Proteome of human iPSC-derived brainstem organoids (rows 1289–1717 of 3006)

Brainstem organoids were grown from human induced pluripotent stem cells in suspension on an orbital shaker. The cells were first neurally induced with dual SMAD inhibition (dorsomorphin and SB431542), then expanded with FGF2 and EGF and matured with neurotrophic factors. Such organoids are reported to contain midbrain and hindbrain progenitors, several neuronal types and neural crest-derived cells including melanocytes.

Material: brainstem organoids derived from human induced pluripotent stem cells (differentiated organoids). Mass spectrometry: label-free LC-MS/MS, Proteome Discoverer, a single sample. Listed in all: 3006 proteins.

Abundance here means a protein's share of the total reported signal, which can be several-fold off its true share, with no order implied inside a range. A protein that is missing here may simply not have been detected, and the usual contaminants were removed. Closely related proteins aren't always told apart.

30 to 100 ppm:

| Gene | Description |
| --- | --- |
| ACOT13 | Acyl-coenzyme A thioesterase 13 |
| ADK | Adenosine kinase |
| ADNP | Activity-dependent neuroprotector homeobox protein |
| AFDN | Afadin |
| AGPS | Alkyldihydroxyacetonephosphate synthase, peroxisomal |
| AK4 | Adenylate kinase 4, mitochondrial |
| ALDH16A1 | Aldehyde dehydrogenase family 16 member A1 |
| AP1B1 | AP-1 complex subunit beta-1 |
| AP2A2 | AP-2 complex subunit alpha-2 |
| ARGLU1 | Arginine and glutamate-rich protein 1 |
| ARPP19 | cAMP-regulated phosphoprotein 19 |
| ARSA | Arylsulfatase A |
| ASPH | Aspartyl/asparaginyl beta-hydroxylase |
| ATOX1 | Copper transport protein ATOX1 |
| ATP5MF | ATP synthase F(0) complex subunit f, mitochondrial |
| ATP6V0A1 | V-type proton ATPase 116 kDa subunit a 1 |
| ATXN10 | Ataxin-10 |
| BAX | Apoptosis regulator BAX |
| BAZ1B | Tyrosine-protein kinase BAZ1B |
| BCAS2 | Pre-mRNA-splicing factor SPF27 |
| BRD2 | Bromodomain-containing protein 2 |
| BRD4 | Bromodomain-containing protein 4 |
| C11orf54 | Ester hydrolase C11orf54 |
| CADM1 | Cell adhesion molecule 1 |
| CAP2 | Adenylyl cyclase-associated protein 2 |
| CAPN1 | Calpain-1 catalytic subunit |
| CCDC47 | PAT complex subunit CCDC47 |
| CDC73 | Parafibromin |
| CDH2 | Cadherin-2 |
| CHMP1A | Charged multivesicular body protein 1a |
| CLNS1A | Methylosome subunit pICln |
| CNP | 2',3'-cyclic-nucleotide 3'-phosphodiesterase |
| CNPY3 | Protein canopy homolog 3 |
| COPG2 | Coatomer subunit gamma-2 |
| COPS3 | COP9 signalosome complex subunit 3 |
| COPS5 | COP9 signalosome complex subunit 5 |
| COPS7B | COP9 signalosome complex subunit 7b |
| CORO7 | Coronin-7 |
| CPSF1 | Cleavage and polyadenylation specificity factor subunit 1 |
| CSTB | Cystatin-B |
| CUL3 | Cullin-3 |
| CUL4A | Cullin-4A |
| DCLK1 | Serine/threonine-protein kinase DCLK1 |
| DCN | Decorin |
| DCPS | m7GpppX diphosphatase |
| DDX27 | Probable ATP-dependent RNA helicase DDX27 |
| DFFA | DNA fragmentation factor subunit alpha |
| DNAJB11 | DnaJ homolog subfamily B member 11 |
| DNAJC19 | Mitochondrial import inner membrane translocase subunit TIM14 |
| DNAJC7 | DnaJ homolog subfamily C member 7 |
| DNMT1 | DNA (cytosine-5)-methyltransferase 1 |
| DPP3 | Dipeptidyl peptidase 3 |
| DUT | Deoxyuridine 5'-triphosphate nucleotidohydrolase, mitochondrial |
| DYNC1I2 | Cytoplasmic dynein 1 intermediate chain 2 |
| DYNC1LI2 | Cytoplasmic dynein 1 light intermediate chain 2 |
| EBNA1BP2 | Probable rRNA-processing protein EBP2 |
| EDC4 | Enhancer of mRNA-decapping protein 4 |
| EDIL3 | EGF-like repeat and discoidin I-like domain-containing protein 3 |
| EEF1A2 | Elongation factor 1-alpha 2 |
| EIF5B | Eukaryotic translation initiation factor 5B |
| EMC2 | ER membrane protein complex subunit 2 |
| EXOSC4 | Exosome complex component RRP41 |
| FARSA | Phenylalanine--tRNA ligase alpha subunit |
| FDPS | Farnesyl pyrophosphate synthase |
| FDXR | NADPH:adrenodoxin oxidoreductase, mitochondrial |
| FGFBP3 | Fibroblast growth factor-binding protein 3 |
| FLOT2 | Flotillin-2 |
| GATAD2A | Transcriptional repressor p66-alpha |
| GGCT | Gamma-glutamylcyclotransferase |
| GJA1 | Gap junction alpha-1 protein |
| GLB1 | Beta-galactosidase |
| GLRX3 | Glutaredoxin-3 |
| GLYR1 | Cytokine-like nuclear factor N-PAC |
| GNL1 | Guanine nucleotide-binding protein-like 1 |
| GOLGB1 | Golgin subfamily B member 1 |
| GPC6 | Glypican-6 |
| GPD2 | Glycerol-3-phosphate dehydrogenase, mitochondrial |
| GPS1 | COP9 signalosome complex subunit 1 |
| GRSF1 | G-rich sequence factor 1 |
| HAGH | Hydroxyacylglutathione hydrolase, mitochondrial |
| HARS1 | Histidine--tRNA ligase, cytoplasmic |
| HAT1 | Histone acetyltransferase type B catalytic subunit |
| HGS | Hepatocyte growth factor-regulated tyrosine kinase substrate |
| HSPA4L | Heat shock 70 kDa protein 4L |
| IFT27 | Intraflagellar transport protein 27 homolog |
| IGFBP2 | Insulin-like growth factor-binding protein 2 |
| IPO7 | Importin-7 |
| ISOC2 | Isochorismatase domain-containing protein 2 |
| KIF2A | Kinesin-like protein KIF2A |
| LBR | Delta(14)-sterol reductase LBR |
| LETM1 | Mitochondrial proton/calcium exchanger protein |
| LIG3 | DNA ligase 3 |
| LIN28B | Protein lin-28 homolog B |
| LRRC40 | Leucine-rich repeat-containing protein 40 |
| LSM4 | U6 snRNA-associated Sm-like protein LSm4 |
| MAGT1 | Dolichyl-diphosphooligosaccharide--protein glycosyltransferase subunit MAGT1 |
| MAP1LC3B2 | Microtubule-associated protein 1 light chain 3 beta 2 |
| MAP7D1 | MAP7 domain-containing protein 1 |
| MDN1 | Midasin |
| METAP1 | Methionine aminopeptidase 1 |
| MLEC | Malectin |
| MRPL23 | Large ribosomal subunit protein uL23m |
| MRPS22 | Small ribosomal subunit protein mS22 |
| MT-ATP8 | ATP synthase F(0) complex subunit 8 |
| MTDH | Protein LYRIC |
| MYBBP1A | Myb-binding protein 1A |
| MYO6 | Unconventional myosin-VI |
| NAA15 | N-alpha-acetyltransferase 15, NatA auxiliary subunit |
| NANS | N-acetylneuraminate-9-phosphate synthase |
| NAT10 | RNA cytidine acetyltransferase |
| NDUFA13 | NADH dehydrogenase [ubiquinone] 1 alpha subcomplex subunit 13 |
| NDUFA2 | NADH dehydrogenase [ubiquinone] 1 alpha subcomplex subunit 2 |
| NDUFA8 | NADH dehydrogenase [ubiquinone] 1 alpha subcomplex subunit 8 |
| NDUFS2 | NADH dehydrogenase [ubiquinone] iron-sulfur protein 2, mitochondrial |
| NEK9 | Serine/threonine-protein kinase Nek9 |
| NIF3L1 | NIF3-like protein 1 |
| NIPSNAP2 | Protein NipSnap homolog 2 |
| NIT1 | Deaminated glutathione amidase |
| NMT1 | Glycylpeptide N-tetradecanoyltransferase 1 |
| NSDHL | Sterol-4-alpha-carboxylate 3-dehydrogenase, decarboxylating |
| NSUN2 | RNA cytosine C(5)-methyltransferase NSUN2 |
| NUCB2 | Nucleobindin-2 |
| NUDCD2 | NudC domain-containing protein 2 |
| NUP133 | Nuclear pore complex protein Nup133 |
| NUP155 | Nuclear pore complex protein Nup155 |
| NUP54 | Nucleoporin p54 |
| NUP98 | Nuclear pore complex protein Nup98-Nup96 |
| OS9 | Protein OS-9 |
| OXCT1 | Succinyl-CoA:3-ketoacid coenzyme A transferase 1, mitochondrial |
| P3H3 | Prolyl 3-hydroxylase 3 |
| PBDC1 | Protein PBDC1 |
| PCP4 | Calmodulin regulator protein PCP4 |
| PCYOX1 | Prenylcysteine oxidase 1 |
| PDLIM5 | PDZ and LIM domain protein 5 |
| PDS5B | Sister chromatid cohesion protein PDS5 homolog B |
| PELP1 | Proline-, glutamic acid- and leucine-rich protein 1 |
| PEPD | Xaa-Pro dipeptidase |
| PLBD2 | Putative phospholipase B-like 2 |
| PLPBP | Pyridoxal phosphate homeostasis protein |
| PLRG1 | Pleiotropic regulator 1 |
| PLTP | Phospholipid transfer protein |
| PNKP | Bifunctional polynucleotide phosphatase/kinase |
| POFUT1 | GDP-fucose protein O-fucosyltransferase 1 |
| PPIL3 | Peptidyl-prolyl cis-trans isomerase-like 3 |
| PPME1 | Protein phosphatase methylesterase 1 |
| PPP2R2A | Serine/threonine-protein phosphatase 2A 55 kDa regulatory subunit B alpha isoform |
| PRPF3 | U4/U6 small nuclear ribonucleoprotein Prp3 |
| PRPF31 | U4/U6 small nuclear ribonucleoprotein Prp31 |
| PRPF4 | U4/U6 small nuclear ribonucleoprotein Prp4 |
| PRRC1 | Protein PRRC1 |
| PRRC2A | Protein PRRC2A |
| PRRC2C | Protein PRRC2C |
| PSPH | Phosphoserine phosphatase |
| PYM1 | Partner of Y14 and mago |
| RAB10 | Ras-related protein Rab-10 |
| RAB18 | Ras-related protein Rab-18 |
| RAB5B | Ras-related protein Rab-5B |
| RANBP3 | Ran-binding protein 3 |
| RBM10 | RNA-binding protein 10 |
| RBM17 | Splicing factor 45 |
| RFC4 | Replication factor C subunit 4 |
| RPUSD3 | Mitochondrial mRNA pseudouridine synthase RPUSD3 |
| RRS1 | Ribosome biogenesis regulatory protein homolog |
| SAMM50 | Sorting and assembly machinery component 50 homolog |
| SCARB2 | Lysosome membrane protein 2 |
| SDHB | Succinate dehydrogenase [ubiquinone] iron-sulfur subunit, mitochondrial |
| SEC63 | Translocation protein SEC63 homolog |
| SH3GLB1 | Endophilin-B1 |
| SH3PXD2B | SH3 and PX domain-containing protein 2B |
| SIN3A | Paired amphipathic helix protein Sin3a |
| SLC25A1 | Tricarboxylate transport protein, mitochondrial |
| SLC2A1 | Solute carrier family 2, facilitated glucose transporter member 1 |
| SMARCB1 | SWI/SNF-related matrix-associated actin-dependent regulator of chromatin subfamily B member 1 |
| SMARCD1 | SWI/SNF-related matrix-associated actin-dependent regulator of chromatin subfamily D member 1 |
| SMC4 | Structural maintenance of chromosomes protein 4 |
| SNAPIN | SNARE-associated protein Snapin |
| SNCA | Alpha-synuclein |
| SNRPA | U1 small nuclear ribonucleoprotein A |
| SRC | Proto-oncogene tyrosine-protein kinase Src |
| SRM | Spermidine synthase |
| SRPRB | Signal recognition particle receptor subunit beta |
| STAU1 | Double-stranded RNA-binding protein Staufen homolog 1 |
| STK26 | Serine/threonine-protein kinase 26 |
| STX7 | Syntaxin-7 |
| SUGP2 | SURP and G-patch domain-containing protein 2 |
| SULF2 | Extracellular sulfatase Sulf-2 |
| SULT1A1 | Sulfotransferase 1A1 |
| TBCD | Tubulin-specific chaperone D |
| TES | Testin |
| THYN1 | Thymocyte nuclear protein 1 |
| TIPRL | TIP41-like protein |
| TKFC | Triokinase/FMN cyclase |
| TMEM109 | Voltage-gated monoatomic cation channel TMEM109 |
| TNC | Tenascin |
| TPX2 | Targeting protein for Xklp2 |
| TRIM71 | E3 ubiquitin-protein ligase TRIM71 |
| TSNAX | Translin-associated protein X |
| TTLL12 | Tubulin--tyrosine ligase-like protein 12 |
| TUBG1 | Tubulin gamma-1 chain |
| U2SURP | U2 snRNP-associated SURP motif-containing protein |
| UBA6 | Ubiquitin-like modifier-activating enzyme 6 |
| UBE2D3 | Ubiquitin-conjugating enzyme E2 D3 |
| UBE2K | Ubiquitin-conjugating enzyme E2 K |
| UBR4 | E3 ubiquitin-protein ligase UBR4 |
| UBTF | Nucleolar transcription factor 1 |
| UQCRQ | Cytochrome b-c1 complex subunit 8 |
| USP10 | Ubiquitin carboxyl-terminal hydrolase 10 |
| VAPA | Vesicle-associated membrane protein-associated protein A |
| VAPB | Vesicle-associated membrane protein-associated protein B/C |
| WDR18 | WD repeat-containing protein 18 |
| WTAP | Pre-mRNA-splicing regulator WTAP |
| XPO5 | Exportin-5 |
| XRCC1 | DNA repair protein XRCC1 |
| ZNF428 | Zinc finger protein 428 |

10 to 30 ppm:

| Gene name | Name |
| --- | --- |
| ABI2 | Abl interactor 2 |
| AIP | AH receptor-interacting protein |
| ALCAM | CD166 antigen |
| ALDH3A2 | Aldehyde dehydrogenase family 3 member A2 |
| AMPD2 | AMP deaminase 2 |
| ANP32B | Acidic leucine-rich nuclear phosphoprotein 32 family member B |
| AP1M1 | AP-1 complex subunit mu-1 |
| AP3B1 | AP-3 complex subunit beta-1 |
| ARHGAP1 | Rho GTPase-activating protein 1 |
| ARID3B | AT-rich interactive domain-containing protein 3B |
| ARPC1A | Actin-related protein 2/3 complex subunit 1A |
| ARPC1B | Actin-related protein 2/3 complex subunit 1B |
| ATAT1 | Alpha-tubulin N-acetyltransferase 1 |
| ATP6V0D1 | V-type proton ATPase subunit d 1 |
| BOP1 | Ribosome biogenesis protein BOP1 |
| BZW1 | eIF5-mimic protein 2 |
| C11orf98 | Uncharacterized protein C11orf98 |
| CAMK2G | Calcium/calmodulin-dependent protein kinase type II subunit gamma |
| CAPNS1 | Calpain small subunit 1 |
| CARHSP1 | Calcium-regulated heat-stable protein 1 |
| CARS1 | Cysteine--tRNA ligase, cytoplasmic |
| CCDC124 | Coiled-coil domain-containing protein 124 |
| CCDC6 | Coiled-coil domain-containing protein 6 |
| CEP170 | Centrosomal protein of 170 kDa |
| CEP41 | Centrosomal protein of 41 kDa |
| CFL2 | Cofilin-2 |
| CHMP1B | Charged multivesicular body protein 1b |
| CIAPIN1 | Anamorsin |
| CKS1B | Cyclin-dependent kinases regulatory subunit 1 |
| CLINT1 | Clathrin interactor 1 |
| CMAS | N-acylneuraminate cytidylyltransferase |
| CNOT1 | CCR4-NOT transcription complex subunit 1 |
| COL1A2 | Collagen alpha-2(I) chain |
| CPSF3 | Cleavage and polyadenylation specificity factor subunit 3 |
| CSNK2A2 | Casein kinase II subunit alpha' |
| CSTF2 | Cleavage stimulation factor subunit 2 |
| CTNNBL1 | Beta-catenin-like protein 1 |
| CXADR | Coxsackievirus and adenovirus receptor |
| DBI | Acyl-CoA-binding protein |
| DCTN3 | Dynactin subunit 3 |
| DDX18 | ATP-dependent RNA helicase DDX18 |
| DDX47 | Probable ATP-dependent RNA helicase DDX47 |
| DHCR7 | 7-dehydrocholesterol reductase |
| DHX30 | ATP-dependent RNA helicase DHX30 |
| DIABLO | Diablo IAP-binding mitochondrial protein |
| DLGAP4 | Disks large-associated protein 4 |
| DNASE2 | Deoxyribonuclease-2-alpha |
| DNPEP | Aspartyl aminopeptidase |
| DNPH1 | 5-hydroxymethyl-dUMP N-hydrolase |
| DRG1 | Developmentally-regulated GTP-binding protein 1 |
| DTYMK | Thymidylate kinase |
| EHD1 | EH domain-containing protein 1 |
| EIF2A | Eukaryotic translation initiation factor 2A |
| EIF2S2 | Eukaryotic translation initiation factor 2 subunit 2 |
| EMC1 | ER membrane protein complex subunit 1 |
| EPB41 | Protein 4.1 |
| EPN1 | Epsin-1 |
| ERC1 | ELKS/Rab6-interacting/CAST family member 1 |
| ETHE1 | Persulfide dioxygenase ETHE1, mitochondrial |
| EXOSC10 | Exosome complex component 10 |
| EXOSC2 | Exosome complex component RRP4 |
| EXOSC6 | Exosome complex component MTR3 |
| FAHD1 | Oxaloacetate tautomerase FAHD1, mitochondrial |
| FBXO2 | F-box only protein 2 |
| FERMT2 | Fermitin family homolog 2 |
| FIP1L1 | Pre-mRNA 3'-end-processing factor FIP1 |
| FN1 | Fibronectin |
| FTO | Alpha-ketoglutarate-dependent dioxygenase FTO |
| FTSJ3 | pre-rRNA 2'-O-ribose RNA methyltransferase FTSJ3 |
| GALK1 | Galactokinase |
| GCDH | Glutaryl-CoA dehydrogenase, mitochondrial |
| GFUS | GDP-L-fucose synthase |
| GIT1 | ARF GTPase-activating protein GIT1 |
| GMPR2 | GMP reductase 2 |
| GNAI3 | Guanine nucleotide-binding protein G(i) subunit alpha-3 |
| GNAS | Guanine nucleotide-binding protein G(s) subunit alpha isoforms XLas |
| GNPDA1 | Glucosamine-6-phosphate deaminase 1 |
| GPX4 | Phospholipid hydroperoxide glutathione peroxidase GPX4 |
| GPX8 | Probable glutathione peroxidase 8 |
| GYS1 | Glycogen [starch] synthase, muscle |
| HELLS | Lymphoid-specific helicase |
| HIP1 | Huntingtin-interacting protein 1 |
| HMOX2 | Heme oxygenase 2 |
| HNRNPLL | Heterogeneous nuclear ribonucleoprotein L-like |
| HSDL2 | Hydroxysteroid dehydrogenase-like protein 2 |
| HSPA13 | Heat shock 70 kDa protein 13 |
| IARS2 | Isoleucine--tRNA ligase, mitochondrial |
| ILKAP | Integrin-linked kinase-associated serine/threonine phosphatase 2C |
| ILVBL | 2-hydroxyacyl-CoA lyase 2 |
| IPO4 | Importin-4 |
| IPO9 | Importin-9 |
| IRF2BPL | Probable E3 ubiquitin-protein ligase IRF2BPL |
| KDM3B | Lysine-specific demethylase 3B |
| KPNA6 | Importin subunit alpha-7 |
| LAMB2 | Laminin subunit beta-2 |
| LGMN | Legumain |
| LMAN2 | Vesicular integral-membrane protein VIP36 |
| LRPAP1 | Alpha-2-macroglobulin receptor-associated protein |
| LSM1 | U6 snRNA-associated Sm-like protein LSm1 |
| LSM2 | U6 snRNA-associated Sm-like protein LSm2 |
| MAP7 | Ensconsin |
| MESD | LRP chaperone MESD |
| MIX23 | Protein MIX23 |
| MMP14 | Matrix metalloproteinase-14 |
| MRPL11 | Large ribosomal subunit protein uL11m |
| MRPL27 | Large ribosomal subunit protein bL27m |
| MTA3 | Metastasis-associated protein MTA3 |
| MTREX | Exosome RNA helicase MTR4 |
| NCOA5 | Nuclear receptor coactivator 5 |
| NDUFA9 | NADH dehydrogenase [ubiquinone] 1 alpha subcomplex subunit 9, mitochondrial |
| NDUFB9 | NADH dehydrogenase [ubiquinone] 1 beta subcomplex subunit 9 |
| NDUFS7 | NADH dehydrogenase [ubiquinone] iron-sulfur protein 7, mitochondrial |
| NECTIN2 | Nectin-2 |
| NIPSNAP3A | Protein NipSnap homolog 3A |
| NQO1 | NAD(P)H dehydrogenase [quinone] 1 |
| NRBP1 | Nuclear receptor-binding protein |
| NUDT3 | Diphosphoinositol polyphosphate phosphohydrolase 1 |
| NUDT9 | ADP-ribose pyrophosphatase, mitochondrial |
| NUP107 | Nuclear pore complex protein Nup107 |
| NUP214 | Nuclear pore complex protein Nup214 |
| NUP62 | Nuclear pore glycoprotein p62 |
| PAIP1 | Polyadenylate-binding protein-interacting protein 1 |
| PALLD | Palladin |
| PBRM1 | Protein polybromo-1 |
| PCM1 | Pericentriolar material 1 protein |
| PCOLCE | Procollagen C-endopeptidase enhancer 1 |
| PDCD4 | Programmed cell death protein 4 |
| PDE4DIP | Myomegalin |
| PDLIM1 | PDZ and LIM domain protein 1 |
| PDLIM7 | PDZ and LIM domain protein 7 |
| PGM1 | Phosphoglucomutase-1 |
| PITPNA | Phosphatidylinositol transfer protein alpha isoform |
| PITPNB | Phosphatidylinositol transfer protein beta isoform |
| PITPNM1 | Membrane-associated phosphatidylinositol transfer protein 1 |
| PITRM1 | Presequence protease, mitochondrial |
| PLCG1 | 1-phosphatidylinositol 4,5-bisphosphate phosphodiesterase gamma-1 |
| PLEKHA5 | Pleckstrin homology domain-containing family A member 5 |
| PMEL | Melanocyte protein PMEL |
| POGLUT3 | Protein O-glucosyltransferase 3 |
| POGZ | Pogo transposable element with ZNF domain |
| PON2 | Serum paraoxonase/arylesterase 2 |
| PPA2 | Inorganic pyrophosphatase 2, mitochondrial |
| PPIF | Peptidyl-prolyl cis-trans isomerase F, mitochondrial |
| PPM1B | Protein phosphatase 1B |
| PPP1R14B | Protein phosphatase 1 regulatory subunit 14B |
| PPP2R5D | Serine/threonine-protein phosphatase 2A 56 kDa regulatory subunit delta isoform |
| PQBP1 | Polyglutamine-binding protein 1 |
| PSMD12 | 26S proteasome non-ATPase regulatory subunit 12 |
| PSMD9 | 26S proteasome non-ATPase regulatory subunit 9 |
| PSMF1 | Proteasome inhibitor PI31 subunit |
| PTPA | Serine/threonine-protein phosphatase 2A activator |
| PTPN11 | Tyrosine-protein phosphatase non-receptor type 11 |
| PTPN23 | Tyrosine-protein phosphatase non-receptor type 23 |
| PUM1 | Pumilio homolog 1 |
| PWP1 | Periodic tryptophan protein 1 homolog |
| PYCR2 | Pyrroline-5-carboxylate reductase 2 |
| RAB8A | Ras-related protein Rab-8A |
| RAVER1 | Ribonucleoprotein PTB-binding 1 |
| RBM22 | Pre-mRNA-splicing factor RBM22 |
| RBM25 | RNA-binding protein 25 |
| RBM26 | RNA-binding protein 26 |
| RCOR2 | REST corepressor 2 |
| RFC2 | Replication factor C subunit 2 |
| RHOC | Rho-related GTP-binding protein RhoC |
| RHOT2 | Mitochondrial Rho GTPase 2 |
| RPA2 | Replication protein A 32 kDa subunit |
| RPS27L | Ribosomal protein eS27-like |
| RPS4Y1 | Small ribosomal subunit protein eS4, Y isoform 1 |
| RPS6KA3 | Ribosomal protein S6 kinase alpha-3 |
| RRP1B | Ribosomal RNA processing protein 1 homolog B |
| SACM1L | Phosphatidylinositol-3-phosphatase SAC1 |
| SAMHD1 | Deoxynucleoside triphosphate triphosphohydrolase SAMHD1 |
| SARS2 | Serine--tRNA ligase, mitochondrial |
| SCAMP3 | Secretory carrier-associated membrane protein 3 |
| SCRIB | Protein scribble homolog |
| SCRN2 | Secernin-2 |
| SEC61A1 | Protein transport protein Sec61 subunit alpha isoform 1 |
| SF3B6 | Splicing factor 3B subunit 6 |
| SFRP2 | Secreted frizzled-related protein 2 |
| SKIC8 | Superkiller complex protein 8 |
| SLC1A5 | Neutral amino acid transporter B(0) |
| SLC25A11 | Mitochondrial 2-oxoglutarate/malate carrier protein |
| SLC25A22 | Mitochondrial glutamate carrier 1 |
| SMARCC2 | SWI/SNF complex subunit SMARCC2 |
| SNX12 | Sorting nexin-12 |
| SNX6 | Sorting nexin-6 |
| SQSTM1 | Sequestosome-1 |
| SRPRA | Signal recognition particle receptor subunit alpha |
| STAT3 | Signal transducer and activator of transcription 3 |
| STAU2 | Double-stranded RNA-binding protein Staufen homolog 2 |
| STT3A | Dolichyl-diphosphooligosaccharide--protein glycosyltransferase subunit STT3A |
| SUPT5H | Transcription elongation factor SPT5 |
| TBL2 | Transducin beta-like protein 2 |
| TCEAL3 | Transcription elongation factor A protein-like 3 |
| TIMM10 | Mitochondrial import inner membrane translocase subunit Tim10 |
| TIMM13 | Mitochondrial import inner membrane translocase subunit Tim13 |
| TMED4 | Transmembrane emp24 domain-containing protein 4 |
| TOMM34 | Mitochondrial import receptor subunit TOM34 |
| TTC9C | Tetratricopeptide repeat protein 9C |
| UBE2L3 | Ubiquitin-conjugating enzyme E2 L3 |
| UBE2O | (E3-independent) E2 ubiquitin-conjugating enzyme |
| UBQLN2 | Ubiquilin-2 |
| UFD1 | Ubiquitin recognition factor in ER-associated degradation protein 1 |
| UMPS | Uridine 5'-monophosphate synthase |
| UQCRH | Cytochrome b-c1 complex subunit 6, mitochondrial |
| USP9X | Ubiquitin carboxyl-terminal hydrolase 9X |
| UTP18 | U3 small nucleolar RNA-associated protein 18 homolog |
| UTP4 | U3 small nucleolar RNA-associated protein 4 homolog |
| VAMP3 | Vesicle-associated membrane protein 3 |
| WASL | Actin nucleation-promoting factor WASL |
| YLPM1 | YLP motif-containing protein 1 |
| YTHDC1 | YTH domain-containing protein 1 |
| ZC3H14 | Zinc finger CCCH domain-containing protein 14 |
| ZFR | Zinc finger RNA-binding protein |
| ZRANB2 | Zinc finger Ran-binding domain-containing protein 2 |